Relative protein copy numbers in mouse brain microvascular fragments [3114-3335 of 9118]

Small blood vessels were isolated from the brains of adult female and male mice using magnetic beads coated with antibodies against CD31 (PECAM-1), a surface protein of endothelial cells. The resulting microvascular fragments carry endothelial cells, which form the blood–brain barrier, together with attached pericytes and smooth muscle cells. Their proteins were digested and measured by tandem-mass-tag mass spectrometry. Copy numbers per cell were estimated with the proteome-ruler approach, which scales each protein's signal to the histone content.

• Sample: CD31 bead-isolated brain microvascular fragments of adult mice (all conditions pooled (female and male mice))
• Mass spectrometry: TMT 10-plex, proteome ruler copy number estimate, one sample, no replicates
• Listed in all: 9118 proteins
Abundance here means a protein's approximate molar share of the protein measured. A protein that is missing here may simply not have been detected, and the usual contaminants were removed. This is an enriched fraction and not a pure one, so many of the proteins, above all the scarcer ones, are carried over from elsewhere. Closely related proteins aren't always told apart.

3114. Alcam (activated leukocyte cell adhesion molecule): 25 ppm
3115. Ppp1r8 (protein phosphatase 1, regulatory subunit 8): 25 ppm
3116. Fhip2a (FHF complex subunit HOOK interacting protein 2A): 25 ppm
3117. Pdxdc1 (pyridoxal-dependent decarboxylase domain containing 1): 25 ppm
3118. Bcl7b (B-cell CLL/lymphoma 7 protein family member B): 25 ppm
3119. Vps35l (VPS35 endosomal protein-sorting factor-like): 25 ppm, annotated in: membrane and endosome
3120. Slc2a3 (Solute carrier family 2, facilitated glucose transporter member 3): 25 ppm, annotated in: cell membrane and perikaryon
3121. Nt5c3b (7-methylguanosine phosphate-specific 5'-nucleotidase): 25 ppm, annotated in: cytoplasm
3122. Txlna (Alpha-taxilin): 25 ppm
3123. Rpl7l1 (Large ribosomal subunit protein uL30-like 1): 25 ppm
3124. Fam234a (family with sequence similarity 234, member A): 25 ppm
3125. Edf1 (Endothelial differentiation-related factor 1): 25 ppm, annotated in: cytoplasm and nucleus
3126. Tpr (Nucleoprotein TPR): 25 ppm, annotated in: nucleus and nuclear pore complex
3127. Hcfc1 (Host cell factor 1): 25 ppm, annotated in: nucleus and cytoplasm
3128. Kctd17 (potassium channel tetramerisation domain containing 17): 25 ppm
3129. Vps33b (Vacuolar protein sorting-associated protein 33B): 25 ppm, annotated in: late endosome membrane and lysosome
3130. Scamp3 (secretory carrier membrane protein 3): 25 ppm
3131. Lancl1 (Glutathione S-transferase LANCL1): 25 ppm, annotated in: cytoplasm and cell membrane
3132. Mlf2 (Myeloid leukemia factor 2): 25 ppm, annotated in: cytoplasm and nucleus
3133. Ecscr (Endothelial cell-specific chemotaxis regulator): 25 ppm, annotated in: cell membrane and cytoplasm
3134. Gnas (GNAS (guanine nucleotide binding protein, alpha stimulating) complex locus): 25 ppm
3135. Ccar2 (Cell cycle and apoptosis regulator protein 2): 25 ppm, annotated in: nucleus and cytoplasm
3136. Cyp51a1 (Lanosterol 14-alpha demethylase): 25 ppm, annotated in: endoplasmic reticulum and microsome membrane
3137. Pfdn4 (prefoldin 4): 25 ppm
3138. Stk10 (Serine/threonine-protein kinase 10): 25 ppm, annotated in: cell membrane
3139. Cox20 (Cytochrome c oxidase assembly protein COX20, mitochondrial): 25 ppm, annotated in: mitochondrion
3140. Nelfa (Negative elongation factor A): 25 ppm, annotated in: nucleus
3141. Washc1 (WASH complex subunit 1): 25 ppm, annotated in: early endosome membrane and recycling endosome membrane
3142. Pi4ka (Phosphatidylinositol 4-kinase alpha): 25 ppm, annotated in: cytoplasm and cell membrane
3143. Cmtm7 (CKLF-like MARVEL transmembrane domain containing 7): 25 ppm
3144. Ppp4r2 (protein phosphatase 4, regulatory subunit 2): 25 ppm
3145. Ccdc149 (coiled-coil domain containing 149): 25 ppm
3146. Nrbp1 (Nuclear receptor-binding protein): 25 ppm, annotated in: cytoplasm and cell cortex
3147. Paqr5 (Membrane progestin receptor gamma): 25 ppm, annotated in: cell membrane
3148. Afg1l (AFG1-like ATPase): 25 ppm, annotated in: mitochondrion
3149. Fyttd1 (UAP56-interacting factor): 25 ppm, annotated in: nucleus and nucleoplasm
3150. Pacc1 (Proton-activated chloride channel): 25 ppm, annotated in: cell membrane
3151. Tbk1 (Serine/threonine-protein kinase TBK1): 25 ppm, annotated in: cytoplasm
3152. Clptm1l (Lipid scramblase CLPTM1L): 25 ppm, annotated in: endoplasmic reticulum
3153. Tbl1xr1 (F-box-like/WD repeat-containing protein TBL1XR1): 25 ppm, annotated in: nucleus
3154. Ppil3 (Peptidyl-prolyl cis-trans isomerase-like 3): 25 ppm
3155. Dpp7 (Dipeptidyl peptidase 2): 25 ppm, annotated in: lysosome and cytoplasmic vesicle
3156. Abcd1 (ATP-binding cassette sub-family D member 1): 25 ppm, annotated in: peroxisome and mitochondrion
3157. Arhgap31 (Rho GTPase-activating protein 31): 25 ppm, annotated in: cell projection and lamellipodium
3158. Rpa1 (Replication protein A 70 kDa DNA-binding subunit): 25 ppm, annotated in: nucleus and pml body
3159. Imp4 (U3 small nucleolar ribonucleoprotein protein IMP4): 25 ppm, annotated in: nucleus and nucleolus
3160. Atp5mpl (ATP synthase membrane subunit 6.8PL): 25 ppm
3161. Myo18a (Unconventional myosin-XVIIIa): 25 ppm, annotated in: Golgi and cytoplasm
3162. Phf24 (PHD finger protein 24): 25 ppm
3163. Pbxip1 (Pre-B-cell leukemia transcription factor-interacting protein 1): 25 ppm, annotated in: cytoplasm and cytoskeleton
3164. Ighg2b (immunoglobulin heavy constant gamma 2B): 25 ppm
3165. Stx5a (syntaxin 5A): 25 ppm
3166. Nup153 (Nuclear pore complex protein Nup153): 24 ppm, annotated in: nucleus and nuclear pore complex
3167. Mrpl1 (Large ribosomal subunit protein uL1m): 24 ppm, annotated in: mitochondrion
3168. Mindy2 (MINDY lysine 48 deubiquitinase 2): 24 ppm
3169. Sdr39u1 (Epimerase family protein SDR39U1): 24 ppm
3170. Trmt2a (TRM2 tRNA methyltransferase 2A): 24 ppm
3171. Tmem68 (DGAT1/2-independent enzyme synthesizing storage lipids): 24 ppm, annotated in: endoplasmic reticulum
3172. Nckap1l (Nck-associated protein 1-like): 24 ppm, annotated in: membrane and cytoplasm
3173. Cdk6 (Cyclin-dependent kinase 6): 24 ppm, annotated in: cytoplasm and nucleus
3174. Adap2 (Arf-GAP with dual PH domain-containing protein 2): 24 ppm, annotated in: cytoplasm and cell membrane
3175. Nf2 (Merlin): 24 ppm, annotated in: cell membrane and cell projection
3176. Ppp1r14a (Protein phosphatase 1 regulatory subunit 14A): 24 ppm, annotated in: cytoplasm
3177. Acbd6 (Acyl-CoA-binding domain-containing protein 6): 24 ppm, annotated in: cytoplasm and nucleus
3178. Prkra (Interferon-inducible double-stranded RNA-dependent protein kinase activator A): 24 ppm, annotated in: cytoplasm and perinuclear region
3179. Flvcr2 (Choline/ethanolamine transporter FLVCR2): 24 ppm, annotated in: cell membrane and mitochondrion
3180. Kdm1a (Lysine-specific histone demethylase 1A): 24 ppm, annotated in: nucleus and chromosome
3181. Ifnar2 (Interferon alpha/beta receptor 2): 24 ppm, annotated in: cell membrane and secreted
3182. Gm4951 (predicted gene 4951): 24 ppm
3183. Dnaja3 (DnaJ homolog subfamily A member 3, mitochondrial): 24 ppm, annotated in: mitochondrion and cytoplasm
3184. Gfod2 (Glucose-fructose oxidoreductase domain-containing protein 2): 24 ppm, annotated in: secreted and extracellular space
3185. Stau1 (staufen double-stranded RNA binding protein 1): 24 ppm
3186. Hscb (HscB iron-sulfur cluster co-chaperone): 24 ppm
3187. Ybx3 (Y-box-binding protein 3): 24 ppm, annotated in: cytoplasm and nucleus
3188. Trip6 (Thyroid receptor-interacting protein 6): 24 ppm, annotated in: cytoplasm and cytoskeleton
3189. Nudcd3 (NudC domain-containing protein 3): 24 ppm
3190. Yy1 (Transcriptional repressor protein YY1): 24 ppm, annotated in: nucleus and cytoplasm
3191. Pdcd5 (Programmed cell death protein 5): 24 ppm
3192. Thumpd3 (tRNA (guanine(6)-N(2))-methyltransferase THUMP3): 24 ppm, annotated in: cytoplasm
3193. 0610010K14Rik (RIKEN cDNA 0610010K14 gene): 24 ppm
3194. Lrrc8c (Volume-regulated anion channel subunit LRRC8C): 24 ppm, annotated in: cell membrane and endoplasmic reticulum
3195. Gnl3l (Guanine nucleotide-binding protein-like 3-like protein): 24 ppm, annotated in: nucleus and nucleolus
3196. Rbbp5 (retinoblastoma binding protein 5, histone lysine methyltransferase complex subunit): 24 ppm
3197. Sh3bp4 (SH3 domain-binding protein 4): 24 ppm, annotated in: membrane and clathrin-coated pit
3198. Hmg20a (High mobility group protein 20A): 24 ppm, annotated in: nucleus
3199. Tmtc3 (transmembrane and tetratricopeptide repeat containing 3): 24 ppm
3200. Scai (Protein SCAI): 24 ppm, annotated in: membrane and nucleus
3201. Pkn1 (Serine/threonine-protein kinase N1): 24 ppm, annotated in: cytoplasm and nucleus
3202. Cbx8 (Chromobox protein homolog 8): 24 ppm, annotated in: nucleus and chromosome
3203. Ccz1 (Vacuolar fusion protein CCZ1 homolog): 24 ppm, annotated in: lysosome
3204. Ciao2b (cytosolic iron-sulfur assembly component 2B): 24 ppm
3205. Brms1l (Breast cancer metastasis-suppressor 1-like protein): 24 ppm, annotated in: nucleus
3206. Cisd2 (CDGSH iron-sulfur domain-containing protein 2): 24 ppm, annotated in: endoplasmic reticulum and mitochondrion
3207. Syf2 (Pre-mRNA-splicing factor SYF2): 24 ppm, annotated in: nucleus
3208. Cdc40 (Pre-mRNA-processing factor 17): 24 ppm, annotated in: nucleus
3209. Tmem260 (Protein O-mannosyl-transferase TMEM260): 24 ppm, annotated in: endoplasmic reticulum
3210. Upf3b (UPF3 regulator of nonsense transcripts homolog B (yeast)): 24 ppm
3211. Ttc33 (Tetratricopeptide repeat protein 33): 24 ppm
3212. Slc33a1 (Acetyl-coenzyme A transporter 1): 24 ppm, annotated in: endoplasmic reticulum
3213. Slc9a1 (Sodium/hydrogen exchanger 1): 24 ppm, annotated in: cell membrane and basolateral cell membrane
3214. Zfp638 (zinc finger protein 638): 24 ppm
3215. Fnta (Protein farnesyltransferase/geranylgeranyltransferase type-1 subunit alpha): 24 ppm
3216. Vps16 (VSP16 CORVET/HOPS core subunit): 24 ppm
3217. Golph3l (golgi phosphoprotein 3-like): 24 ppm
3218. Dhx38 (DEAH (Asp-Glu-Ala-His) box polypeptide 38): 24 ppm
3219. Trim30a (Tripartite motif-containing protein 30A): 24 ppm, annotated in: cytoplasm and nucleus
3220. Paox (Peroxisomal N(1)-acetyl-spermine/spermidine oxidase): 24 ppm, annotated in: peroxisome and cytoplasm
3221. Mrps31 (Small ribosomal subunit protein mS31): 24 ppm, annotated in: mitochondrion
3222. Mtmr6 (Phosphatidylinositol-3,5-bisphosphate 3-phosphatase MTMR6): 24 ppm, annotated in: cytoplasm and endoplasmic reticulum
3223. Cnpy3 (Protein canopy homolog 3): 24 ppm, annotated in: endoplasmic reticulum
3224. Ssh2 (Protein phosphatase Slingshot homolog 2): 24 ppm, annotated in: cytoplasm and cytoskeleton
3225. Otulinl (OTU deubiquitinase with linear linkage specificity like): 23 ppm
3226. Nfib (Nuclear factor 1 B-type): 23 ppm, annotated in: nucleus
3227. Armc8 (armadillo repeat containing 8): 23 ppm
3228. Jagn1 (Protein jagunal homolog 1): 23 ppm, annotated in: endoplasmic reticulum
3229. Abcb7 (Iron-sulfur clusters transporter ABCB7, mitochondrial): 23 ppm, annotated in: mitochondrion
3230. Mmgt1 (ER membrane protein complex subunit 5): 23 ppm, annotated in: endoplasmic reticulum and Golgi
3231. Pars2 (Probable proline--tRNA ligase, mitochondrial): 23 ppm, annotated in: mitochondrion
3232. Ppwd1 (Peptidylprolyl isomerase domain and WD repeat-containing protein 1): 23 ppm, annotated in: nucleus
3233. Add2 (Beta-adducin): 23 ppm, annotated in: cytoplasm and cytoskeleton
3234. Nemp1 (nuclear envelope integral membrane protein 1): 23 ppm
3235. Enpp1 (ectonucleotide pyrophosphatase/phosphodiesterase 1): 23 ppm
3236. Tomm20 (Mitochondrial import receptor subunit TOM20 homolog): 23 ppm, annotated in: mitochondrion
3237. Abi3 (ABI gene family member 3): 23 ppm, annotated in: cytoplasm
3238. Itfg1 (T-cell immunomodulatory protein): 23 ppm, annotated in: secreted and membrane
3239. Nup43 (Nucleoporin Nup43): 23 ppm, annotated in: chromosome and centromere
3240. Gtf2f1 (General transcription factor IIF subunit 1): 23 ppm, annotated in: nucleus
3241. P2ry13 (P2Y purinoceptor 13): 23 ppm, annotated in: cell membrane
3242. Ubxn7 (UBX domain protein 7): 23 ppm
3243. Txndc9 (thioredoxin domain containing 9): 23 ppm
3244. Clpx (caseinolytic mitochondrial matrix peptidase chaperone subunit): 23 ppm
3245. Pik3r1 (Phosphatidylinositol 3-kinase regulatory subunit alpha): 23 ppm
3246. Tor1a (Torsin-1A): 23 ppm, annotated in: endoplasmic reticulum and nucleus
3247. Tbc1d9b (TBC1 domain family member 9B): 23 ppm, annotated in: membrane
3248. Git1: 23 ppm
3249. Fam234b (Protein FAM234B): 23 ppm, annotated in: membrane and Golgi
3250. Abca9 (ATP-binding cassette sub-family A member 9): 23 ppm, annotated in: membrane
3251. Tmem245 (Transmembrane protein 245): 23 ppm, annotated in: membrane
3252. Engase (Cytosolic endo-beta-N-acetylglucosaminidase): 23 ppm, annotated in: cytoplasm and cytosol
3253. Nsun2 (RNA cytosine C(5)-methyltransferase NSUN2): 23 ppm, annotated in: nucleus and nucleolus
3254. Cyth3 (Cytohesin-3): 23 ppm, annotated in: cytoplasm and cytosol
3255. Ipo11 (Importin-11): 23 ppm, annotated in: cytoplasm and nucleus
3256. Fhl2 (Four and a half LIM domains protein 2): 23 ppm, annotated in: cytoplasm and nucleus
3257. Pnpt1 (Polyribonucleotide nucleotidyltransferase 1, mitochondrial): 23 ppm, annotated in: cytoplasm and mitochondrion
3258. Fads1 (Acyl-CoA (8-3)-desaturase): 23 ppm, annotated in: endoplasmic reticulum and mitochondrion
3259. Tbc1d13 (TBC1 domain family member 13): 23 ppm, annotated in: membrane and cytoplasm
3260. Zmat2 (Zinc finger matrin-type protein 2): 23 ppm, annotated in: nucleus
3261. Gorasp2 (golgi reassembly stacking protein 2): 23 ppm
3262. Ctcf (Transcriptional repressor CTCF): 23 ppm, annotated in: nucleus and nucleoplasm
3263. Ypel5 (Protein yippee-like 5): 23 ppm, annotated in: nucleus and cytoplasm
3264. Mfn2 (Mitofusin-2): 23 ppm, annotated in: mitochondrion
3265. Anxa6 (annexin A6): 23 ppm
3266. Psmg3 (Proteasome assembly chaperone 3): 23 ppm
3267. Pde12 (2',5'-phosphodiesterase 12): 23 ppm, annotated in: mitochondrion
3268. Coasy (Bifunctional coenzyme A synthase): 23 ppm, annotated in: cytoplasm and mitochondrion
3269. Ly75 (Lymphocyte antigen 75): 23 ppm, annotated in: membrane
3270. Syk (spleen tyrosine kinase): 23 ppm
3271. Klf4 (Krueppel-like factor 4): 23 ppm, annotated in: nucleus and cytoplasm
3272. Sec11c (Signal peptidase complex catalytic subunit SEC11C): 23 ppm, annotated in: endoplasmic reticulum
3273. Ddx18 (ATP-dependent RNA helicase DDX18): 23 ppm, annotated in: nucleus and nucleolus
3274. Prorsd1 (Prolyl-tRNA synthetase associated domain-containing protein 1): 23 ppm
3275. Pip4p1 (Type 1 phosphatidylinositol 4,5-bisphosphate 4-phosphatase): 23 ppm, annotated in: late endosome membrane and lysosome
3276. Fam177a1 (Protein FAM177A1): 23 ppm
3277. Zfr (Zinc finger RNA-binding protein): 23 ppm, annotated in: nucleus and cytoplasm
3278. Xpo7 (Exportin-7): 23 ppm, annotated in: cytoplasm and nucleus
3279. Lgmn (Legumain): 23 ppm, annotated in: lysosome
3280. Dlg1 (discs large MAGUK scaffold protein 1): 23 ppm
3281. Parp9 (Protein mono-ADP-ribosyltransferase PARP9): 23 ppm, annotated in: cytoplasm and cytosol
3282. Pld2 (Phospholipase D2): 23 ppm, annotated in: cell membrane
3283. Mrpl37 (Large ribosomal subunit protein mL37): 23 ppm, annotated in: mitochondrion
3284. Itsn2 (intersectin 2): 23 ppm
3285. Scpep1 (Retinoid-inducible serine carboxypeptidase): 23 ppm, annotated in: secreted
3286. Gga3 (golgi associated, gamma adaptin ear containing, ARF binding protein 3): 23 ppm
3287. Grk2 (Beta-adrenergic receptor kinase 1): 23 ppm, annotated in: cytoplasm and cell membrane
3288. Sting1 (Stimulator of interferon genes protein): 23 ppm, annotated in: endoplasmic reticulum and cytoplasm
3289. Ptcd3 (Small ribosomal subunit protein mS39): 23 ppm, annotated in: mitochondrion
3290. Lamtor5 (Ragulator complex protein LAMTOR5): 23 ppm, annotated in: lysosome and cytoplasm
3291. Mark2 (MAP/microtubule affinity regulating kinase 2): 23 ppm
3292. Fdxr (NADPH:adrenodoxin oxidoreductase, mitochondrial): 23 ppm, annotated in: mitochondrion
3293. Aktip (AKT-interacting protein): 22 ppm, annotated in: cytoplasm and cell membrane
3294. Gipc1 (PDZ domain-containing protein GIPC1): 22 ppm, annotated in: cytoplasm and membrane
3295. Rflnb (Refilin-B): 22 ppm, annotated in: cytoplasm and cytoskeleton
3296. Exosc5 (Exosome complex component RRP46): 22 ppm, annotated in: nucleus and nucleolus
3297. Sp140 (Sp140 nuclear body protein): 22 ppm
3298. Tprkb (Tp53rk binding protein): 22 ppm
3299. Gm45785 (predicted gene 45785): 22 ppm
3300. Nudt12 (NAD-capped RNA hydrolase NUDT12): 22 ppm, annotated in: cytoplasm and peroxisome
3301. Fam219a (Protein FAM219A): 22 ppm
3302. Pds5a (PDS5 cohesin associated factor A): 22 ppm
3303. Ranbp2 (E3 SUMO-protein ligase RanBP2): 22 ppm, annotated in: nucleus and nuclear pore complex
3304. Selenoo (Protein adenylyltransferase SelO, mitochondrial): 22 ppm, annotated in: mitochondrion
3305. Slc7a2 (Cationic amino acid transporter 2): 22 ppm, annotated in: cell membrane
3306. Prex2 (Phosphatidylinositol 3,4,5-trisphosphate-dependent Rac exchanger 2 protein): 22 ppm
3307. Spryd7 (SPRY domain-containing protein 7): 22 ppm
3308. Adck1 (AarF domain-containing protein kinase 1): 22 ppm, annotated in: mitochondrion
3309. Poldip3 (Polymerase delta-interacting protein 3): 22 ppm, annotated in: nucleus and cytoplasm
3310. Ccdc9 (coiled-coil domain containing 9): 22 ppm
3311. Washc2 (WASH complex subunit 2): 22 ppm, annotated in: early endosome membrane and cell membrane
3312. Abcb10 (ATP-binding cassette sub-family B member 10, mitochondrial): 22 ppm, annotated in: mitochondrion
3313. Etnk1 (ethanolamine kinase 1): 22 ppm
3314. Mtmr2 (Phosphatidylinositol-3,5-bisphosphate 3-phosphatase MTMR2): 22 ppm, annotated in: cytoplasm and early endosome membrane
3315. Rnf114 (E3 ubiquitin-protein ligase RNF114): 22 ppm, annotated in: cytoplasm and nucleus
3316. Rdh13 (Retinol dehydrogenase 13): 22 ppm, annotated in: mitochondrion
3317. Unc93b1 (Protein unc-93 homolog B1): 22 ppm, annotated in: endoplasmic reticulum and endosome
3318. Renbp (renin binding protein): 22 ppm
3319. Wdr35 (WD repeat-containing protein 35): 22 ppm, annotated in: cytoplasm and cytoskeleton
3320. St3gal1 (CMP-N-acetylneuraminate-beta-galactosamide-alpha-2,3-sialyltransferase 1): 22 ppm, annotated in: Golgi and secreted
3321. Trappc8 (trafficking protein particle complex 8): 22 ppm
3322. Nhp2 (H/ACA ribonucleoprotein complex subunit 2): 22 ppm, annotated in: nucleus and nucleolus
3323. Wdr12 (Ribosome biogenesis protein WDR12): 22 ppm, annotated in: nucleus and nucleolus
3324. Ndufaf1 (NADH:ubiquinone oxidoreductase complex assembly factor 1): 22 ppm
3325. Golm1 (Golgi membrane protein 1): 22 ppm, annotated in: Golgi
3326. Paip1 (Polyadenylate-binding protein-interacting protein 1): 22 ppm, annotated in: cytoplasm
3327. Cdc73 (Parafibromin): 22 ppm, annotated in: nucleus
3328. Mtch2 (mitochondrial carrier 2): 22 ppm
3329. Rit1 (GTP-binding protein Rit1): 22 ppm, annotated in: cell membrane
3330. Mrpl16 (Large ribosomal subunit protein uL16m): 22 ppm, annotated in: mitochondrion
3331. Parn (poly(A)-specific ribonuclease (deadenylation nuclease)): 22 ppm
3332. Eno3 (Beta-enolase): 22 ppm, annotated in: cytoplasm
3333. Tlr3 (Toll-like receptor 3): 22 ppm, annotated in: endoplasmic reticulum and endosome membrane
3334. Gmpr (GMP reductase 1): 22 ppm
3335. Pkn2 (protein kinase N2): 22 ppm